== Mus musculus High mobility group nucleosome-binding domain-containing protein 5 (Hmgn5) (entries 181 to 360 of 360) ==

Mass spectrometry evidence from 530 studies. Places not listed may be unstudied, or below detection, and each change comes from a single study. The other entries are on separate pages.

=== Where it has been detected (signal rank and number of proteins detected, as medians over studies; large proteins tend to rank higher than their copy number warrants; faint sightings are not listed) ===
hepatoma cells	no. 3100 of 8600 (1 study)
subcutaneous adipose tissue	no. 2700 of 6200 (2 studies, 2100 to 3200)
visceral adipose tissue	no. 2700 of 6300 (2 studies, 2300 to 3100)
brown adipose tissue	no. 2400 of 4700 (5 studies, 900 to 2800)
hippocampal CA pyramidal cell layer	no. 2100 of 3800 (1 study)
bone marrow-derived dendritic cells	no. 2000 of 3200 (1 study)
MEF cells	no. 2500 of 5100 (1 study)
bone marrow-derived macrophages	no. 2800 of 6200 (7 studies, 1600 to 3800)
podocytes	no. 2600 of 5500 (2 studies, 1200 to 4000)
dentate gyrus	no. 2500 of 4700 (1 study)
skin fibroblasts	no. 2600 of 5400 (1 study)
spinal cord stem cell cultures	no. 2500 of 4900 (1 study)
γδT17 cells	no. 2800 of 6100 (1 study)
Hepa 1-6 cells	no. 2400 of 4500 (1 study)
pancreatic cancer organoids	no. 2600 of 5100 (1 study)
spermatogonia	no. 2800 of 5900 (2 studies, 2000 to 3700)
brain	no. 3000 of 6600 (19 studies, middle half 2400 to 3800)
soleus muscle	no. 2600 of 4800 (5 studies, 1300 to 2800)
peripheral nerve	no. 2000 of 2900 (1 study)
reprogrammed hepatocytes	no. 2300 of 3800 (1 study)
microglia	no. 2900 of 6300 (7 studies, 2100 to 4600)
cortical GFP-negative cells	no. 2600 of 4700 (1 study)
LM3 cells	no. 2900 of 5800 (1 study)
skeletal muscle	no. 2600 of 4600 (5 studies, 1800 to 4000)
embryonic stem cells	no. 2700 of 4900 (13 studies, middle half 1800 to 2800)
bone marrow monocytes	no. 2500 of 4100 (1 study)
left ventricle	no. 2800 of 5100 (2 studies, 2000 to 3500)
mIMCD-3 cells	no. 2700 of 5100 (2 studies, 2700 to 2800)
heart left ventricle	no. 2600 of 4600 (4 studies, 740 to 3400)
late 1-cell embryo	no. 2800 of 5200 (2 studies, 2500 to 3100)
cerebral cortex	no. 3200 of 6800 (3 studies, 2500 to 4600)
sciatic nerve	no. 3100 of 6400 (5 studies, 1700 to 4600)
hippocampal neurons	no. 3500 of 8000 (1 study)
lens	no. 2200 of 3200 (1 study)
embryo	no. 2900 of 5400 (2 studies, 2500 to 3200)
granulosa cells	no. 2200 of 3200 (1 study)
lung fibroblasts	no. 3300 of 7100 (1 study)
full-grown oocytes	no. 2600 of 4200 (1 study)
MII oocytes	no. 2900 of 5200 (2 studies, 2200 to 3600)
Hoxb8-derived macrophages	no. 2900 of 5100 (2 studies, 2100 to 3600)
dorsal root ganglion	no. 3800 of 8800 (2 studies, 3400 to 4200)
epididymal white adipose tissue	no. 3200 of 6200 (3 studies, 1600 to 4600)
gastruloids	no. 3000 of 5000 (1 study)
cultured hippocampal neurons	no. 2800 of 4400 (1 study)
spinal cord macrophages	no. 3900 of 8400 (1 study)
cortical neurons (Mus musculus with West Nile virus)	no. 3000 of 4800 (1 study)
small cell lung cancer cells	no. 3200 of 5700 (1 study)
alveolar macrophages	no. 2700 of 4000 (1 study)
hippocampus	no. 3400 of 6300 (14 studies, middle half 2400 to 3900)
striatum	no. 3800 of 7800 (3 studies, 3700 to 5000)
fibroblasts	no. 3500 of 6400 (2 studies, 1600 to 5300)
subcutaneous white adipose tissue	no. 3500 of 6100 (3 studies, 2300 to 3600)
prefrontal cortex	no. 3500 of 5600 (2 studies, 3300 to 3700)
kidney tubules	no. 3700 of 6100 (2 studies, 3300 to 4000)
immortalized macrophages	no. 3400 of 4900 (1 study)
iKras PDAC cells	no. 3400 of 5100 (1 study)
hypothalamus	no. 4000 of 6700 (2 studies, 4000 to 4100)
spermatocytes	no. 4300 of 7000 (1 study)
gonadal white adipocytes	no. 4600 of 7600 (1 study)
cultured microglia	no. 4400 of 7000 (1 study)
peritoneal macrophages	no. 4500 of 6800 (1 study)
round spermatids	no. 4600 of 7000 (1 study)
kidney glomerulus	no. 5400 of 8800 (1 study)

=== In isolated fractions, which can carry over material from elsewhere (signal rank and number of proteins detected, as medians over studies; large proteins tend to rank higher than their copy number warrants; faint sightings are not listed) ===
brain, RNA-bound proteins (XRNAX)	no. 70 of 670 (1 study)
pluripotent stem cells, chromatin	no. 220 of 5600 (1 study)
embryonic fibroblasts, chromatin gradient fraction 5	no. 90 of 570 (1 study)
retina outer nuclear layer, outer nuclear layer	no. 280 of 3200 (1 study)
pancreas, soluble fraction	no. 370 of 4000 (1 study)
embryonic stem cells, chromatin	no. 500 of 4900 (2 studies, 320 to 680)
iKras PDAC cells, RNA-bound proteins (OOPS interface)	no. 350 of 2200 (1 study)
embryonic stem cells, acid-extracted histones	no. 270 of 1200 (1 study)
skeletal muscle, cytosol	no. 310 of 1500 (1 study)
early differentiated embryonic stem cells, chromatin	no. 540 of 4200 (1 study)
brain microvessels, microvascular fragments	no. 910 of 9100 (1 study)
embryonic stem cells, nucleus	no. 730 of 4900 (2 studies, 160 to 1300)
MC38 cells, culture medium	no. 440 of 1800 (1 study)
primary hepatocytes, insoluble fraction	no. 590 of 2200 (1 study)
epiblast stem cells, chromatin	no. 960 of 4000 (1 study)
embryonic stem cells, nuclear extract	no. 800 of 2700 (1 study)
C2C12 cells, nucleus	no. 1200 of 5800 (1 study)
cancer-associated fibroblasts, culture medium	no. 990 of 3400 (1 study)
liver, post-nuclear supernatant	no. 1100 of 3800 (1 study)
bone marrow, membranes	no. 1800 of 8500 (1 study)
C2C12 cells, cytoplasm	no. 2000 of 6900 (1 study)

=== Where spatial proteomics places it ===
nucleus, including nuclear pore complex	cortical neurons
nuclear pore complex/nuclear	primary neurons
nucleus	liver

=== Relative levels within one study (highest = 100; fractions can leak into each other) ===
liver 100, kidney 58, brain 22
thymus 100, spleen 42
blastocyst 100, 4-cell embryo 72, late 2-cell embryo 65, 8-cell embryo 62, down to MII oocytes 32
BV-2 cells 100, microglia 56, cultured microglia 20
cerebellum 100, hippocampus 46, cerebral cortex 27
liver 100, kidney 88, brain 39
large intestine 100, small intestine 93, liver 87, kidney 66, down to brain 21
paw skin 100, sciatic nerve 21, dorsal root ganglion 11, dorsal spinal cord 5
fractions of neural stem cells: nucleus 100, whole 12, cytosol 6

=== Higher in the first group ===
secreted proteins in concentrated culture supernatant of mouse 9091 pancreatic cancer cells | trametinib plus nintedanib (7 days) vs untreated | 1.5-fold (n=3)
primary B cells from mouse lymph nodes, activated in culture | rapamycin vs no rapamycin, both with anti-IgM + anti-CD40 + IL-4 | 1.6-fold (n=3)
blastocysts from C57BL/6J female x PWK/PhJ male mice, cultured in vitro from 8-cell embryos vs full-grown oocytes of C57BL/6J female mice | blastocyst vs full-grown oocyte | quantified only in Blastocyst (n=2)
brown adipose tissue of mice | Emc3 knockout vs floxed control | 1.7-fold (n=3)
mouse embryonic fibroblasts and early iPSC colonies during reprogramming with Yamanaka factors | CYLD-deficient vs wild-type, day 3 of reprogramming | 2.5-fold (n=3)
mouse E14Tg2a embryonic stem cells | serum/LIF steady state vs 2iL ground state | 2-fold (n=3)
mouse E14Tg2a embryonic stem cells | epiblast-like stem cells (72 h) vs 2iL ground state | 1.6-fold (n=3)
mouse E14Tg2a embryonic stem cells | 2iL to serum/LIF for 7 days vs 2iL | 2.2-fold (n=3)
female 1.8 XX mouse embryonic stem cells | Klhl13 and Dusp9 heterozygous deletion vs XX wild type | 1.9-fold (n=6)
mouse CCE embryonic stem cells | Lsd1 knockout vs wild type | 1.4-fold (n=4)
mouse embryonic stem cell-derived gastruloids | 48 h vs 0 h | 2.4-fold (n=3)
mouse embryonic stem cell-derived gastruloids | 72 h vs 0 h | 3.2-fold (n=3)
mouse embryonic stem cell-derived gastruloids | 96 h vs 0 h | 1.8-fold (n=3)
mouse embryonic stem cell-derived gastruloids | 120 h vs 0 h | 4.2-fold (n=3)
whole lenses of postnatal day 30 C57BL/6J mice vs whole lenses of postnatal day 1 C57BL/6J mice | postnatal day 30 vs postnatal day 1, wild type | 1.5-fold (n=3)
mouse macrophages in culture | Neisseria OMVs (50 µg/mL, 24 h) vs PBS | 1.5-fold (n=3)
allograft tumors of mouse melanoma cells grown in C57BL/6 mice | Ndufs4 knockout vs non-targeting control | 2.2-fold (n=4)
oocyte-like cells (mini-oocytes) induced in culture from mouse embryonic stem cells vs fully grown oocytes collected from ovaries of mice | 4F mini-oocytes (day 21) vs in vivo fully grown oocytes | 6.1-fold (n=3)
oocyte-like cells (mini-oocytes) induced in culture from mouse embryonic stem cells vs fully grown oocytes collected from ovaries of mice | 8F mini-oocytes (day 21) vs in vivo fully grown oocytes | 7.3-fold (n=3)
mouse NIH/3T3 fibroblasts | cycloheximide vs control | 1.5-fold (n=4)
NIH3T3 mouse fibroblast stable clones expressing human Erk1 | day 3 vs day 1 after plating, wild-type Erk1 | 1.6-fold (n=3)
oocytes isolated from mouse ovaries | postnatal day 5 vs day 2 | 3-fold (n=6)
sorted male germ cells from mouse testis | round spermatids vs late diplotene spermatocytes | 2.5-fold (n=3)

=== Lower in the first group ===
B cells purified from lymph nodes of adult C57BL/6 mice | anti-CD40 + IL-4 (40 h) vs naive | 1.7-fold (n=3)
B cells purified from lymph nodes of adult C57BL/6 mice | anti-IgM + anti-CD40 (40 h) vs naive | 1.5-fold (n=3)
B cells purified from lymph nodes of adult C57BL/6 mice | anti-IgM + anti-CD40 + IL-4 (40 h) vs naive | 1.8-fold (n=3)
B cells purified from lymph nodes of adult C57BL/6 mice | anti-IgM + IL-4 (40 h) vs naive | 1.7-fold (n=3)
single pre-implantation mouse embryos | mTOR inhibitor (5 days) vs normal E4.5 | 1.8-fold (n=4)
brown adipose tissue of adult mice | germline Ucp1 knockout vs wild type | 1.3-fold (n=8)
primary CD4+ T cells from mice transduced with an empty vector | CD3/CD28 activation for 24 h vs non-stimulated, empty vector | 2.1-fold (n=4)
primary CD4+ T cells from mice transduced with an empty vector | CD3/CD28 activation for 48 h vs non-stimulated, empty vector | 2.2-fold (n=4)
cerebellum of adult mice | insulin glargine vs vehicle, in Atm knockout | 1.6-fold (n=3)
mouse embryonic fibroblasts and early iPSC colonies during reprogramming with Yamanaka factors | day 3 vs day 0 of reprogramming, wild-type | 7-fold (n=3)
mouse embryonic fibroblasts and early iPSC colonies during reprogramming with Yamanaka factors | day 3 vs day 0 of reprogramming, CYLD-deficient | 1.7-fold (n=3)
mouse embryonic stem cells (E14TG2a) differentiated towards epiblast-like cells | 48 h of epiblast-like cell induction vs untreated | 2.3-fold (n=4)
mouse E14Tg2a embryonic stem cells | 2iL to serum/LIF for 1 day vs 2iL | 1.8-fold (n=3)
mouse embryonic stem cell lines cultured in 2i medium without feeders | NOD vs B6 strain background | 1.3-fold (n=9)
chromatin purified by SPACE from 46C mouse embryonic stem cells | 2i + LIF medium vs serum + LIF medium | 2-fold (n=2)
mouse CCE embryonic stem cells | wild-type LSD1 rescue vs Lsd1 knockout | 1.4-fold (n=4)
heart tissue of mice | heterozygous Chchd10 mutant knock-in vs wild type | 1.4-fold (n=4)
neutrophils differentiated from mouse Hoxb8 cells for 4 days vs mouse Hoxb8 cell-derived progenitors, before differentiation | day 4 neutrophils vs day 0 progenitors, control cells | 1.8-fold (n=3)
immortalized bone-marrow-derived macrophages from mice | Pam3CSK4 priming then transfected Kdo2-lipid A vs untreated | 1.5-fold (n=3)
immortalized bone-marrow-derived macrophages from mice | Pam3CSK4 priming then transfected lipid IVa vs untreated | 1.7-fold (n=3)
whole lenses of postnatal day 1 C57BL/6J mice vs whole lenses of embryonic day 15.5 C57BL/6J mice | postnatal day 1 vs embryonic day 15.5, wild type | 1.4-fold (n=3)
liver of mice | liver-specific Lonp1 knockout vs wild type | 1.6-fold (n=3)
cultured primary mouse mast cells | IgE and IL-33 vs untreated | 1.8-fold (n=4)
cultured primary mouse mast cells | IL-4 and IL-33 vs untreated | 1.8-fold (n=4)
cultured primary mouse mast cells | IgE, IL-4 and IL-33 vs untreated | 2-fold (n=4)
acutely isolated (CD11b MACS) microglia from mice | Cln3Δex7/8 homozygous vs control, at 12 months of age | 1.5-fold (n=4)
naive CD4+ T cells purified from spleens of mice | 24 h activation with anti-CD3/CD28 vs resting, young mice | 1.8-fold (n=3)
neocortex lysate of CD-1 mice | P0 vs E17 | 1.7-fold (n=3)
mouse NIH-3T3 fibroblasts | valinomycin with oleic acid vs valinomycin alone | 2.2-fold (n=3)
oocytes isolated from mouse ovaries | postnatal day 21 vs day 15 | 1.8-fold (n=6)
primary hepatocytes isolated from liver of adult male C57BL/6NTac mice and 2D-cultured vs liver of adult male C57BL/6NTac mice | 24 h 2D culture of primary hepatocytes vs whole liver | 7.3-fold (n=8)
serum-free conditioned medium of mouse RAW264.7 macrophage cells | DMXAA (4 h) vs DMSO | 2.3-fold (n=3)
sorted male germ cells from mouse testis | zygotene vs leptotene spermatocytes | 1.5-fold (n=3)

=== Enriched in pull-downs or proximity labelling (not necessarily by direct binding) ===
anti-AP-2α pull-downs from embryonic mouse telencephalon (cortex) lysates vs anti-IgG pull-downs from embryonic mouse telencephalon (cortex) lysates | AP-2α pull-down vs control IgG | quantified only in AP-2α pull-down (n=5)
streptavidin pull-downs of EdU-labelled DNA-bound proteins from murine polyomavirus-infected C57 mouse embryonic fibroblasts | EdU pulse vs DMSO control, harvested immediately | quantified only in Pulse EdU (n=5)

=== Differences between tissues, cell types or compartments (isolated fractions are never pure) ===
Mus musculus | isolated brain endothelial cells vs full brain tissue | 5-fold higher (n=4)
FACS-sorted cells from mouse embryonic stem cell-derived gastruloids | BFP-positive vs reporter-negative cells | 2.9-fold lower (n=3)
FACS-sorted cells from mouse embryonic stem cell-derived gastruloids | GFP-positive vs reporter-negative cells | 1.6-fold lower (n=3)
FACS-sorted cells from mouse embryonic stem cell-derived gastruloids | RFP-positive vs reporter-negative cells | 2.9-fold lower (n=3)
Mus musculus | hippocampus vs cerebral cortex | 1.6-fold higher (n=16)
Mus musculus | kidney vs brain | 2.7-fold higher (n=2)
Mus musculus | kidney vs brain | 2.2-fold higher (n=2)
heart tissue of mice | left atrium vs left ventricle | 1.7-fold higher (n=3)
Mus musculus | Lgr5-high cells vs Lgr5-low cells | 2.5-fold higher (n=12)
Mus musculus | liver vs brain | 4.7-fold higher (n=2)
Mus musculus | liver vs brain | 2.5-fold higher (n=2)
mouse neural stem cells | nucleus vs whole cell input | 8.3-fold higher (n=4)
mouse neural stem cells | nucleus vs cytosol | 16-fold higher (n=4)
Mus musculus | pDC vs cDC2 | 1.6-fold higher (n=4)
Mus musculus | outer nuclear layer vs photoreceptor segments, in control mice | 6.6-fold higher (n=6)
heart tissue of mice | right atrium vs right ventricle | 1.6-fold higher (n=3)
Mus musculus | telencephalon vs cerebellum | 2.9-fold lower (n=4)
soleus muscle of mice, dissected into parts | tendon vs central muscle | 2.2-fold higher (n=4)
soleus muscle of mice, dissected into parts | tendon vs muscle-tendon junction | 2.1-fold higher (n=4)
Mus musculus | thymus vs spleen | 2-fold higher (n=3)

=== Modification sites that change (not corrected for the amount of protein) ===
S167 phosphorylation (Q9JL35): mouse Ba/F3 pro-B cells expressing JAK2 | JAK2 V617F vs wild-type JAK2, both untreated | 4.2-fold lower (n=4)
S167 phosphorylation (Q9JL35): mouse Ba/F3 pro-B cells expressing JAK2 | EPO vs untreated, wild-type JAK2 | 6.7-fold lower (n=4)
S18 and/or S22 phosphorylation (Q9JL35): mouse Ba/F3 pro-B cells expressing JAK2 | EPO vs untreated, wild-type JAK2 | 2.7-fold higher (n=4)
S376 phosphorylation (Q9JL35): mouse Ba/F3 pro-B cells expressing JAK2 | JAK2 V617F vs wild-type JAK2, both untreated | 5-fold higher (n=4)
S376 phosphorylation (Q9JL35): mouse Ba/F3 pro-B cells expressing JAK2 | EPO vs untreated, wild-type JAK2 | 2.7-fold higher (n=4)
T105 phosphorylation (Q9JL35): mouse 3T3-L1 adipocytes differentiated in culture | dexamethasone vs untreated, both unstimulated | 1.9-fold higher (n=4)